MSH2 – DNA mismatch repair protein in Chlorocebus sabaeus

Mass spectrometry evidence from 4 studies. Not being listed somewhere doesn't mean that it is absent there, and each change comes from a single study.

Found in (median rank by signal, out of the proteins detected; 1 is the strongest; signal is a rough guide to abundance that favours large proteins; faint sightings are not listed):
* COS-7 cells  #1000 of 7900 (1 study)
* Vero E6 cells (Chlorocebus sabaeus with Severe acute respiratory syndrome coronavirus 2)  #1100 of 4300 (3 studies, 910 to 1800)
* Vero E6 cells  #1700 of 5100 (2 studies, 1600 to 1700)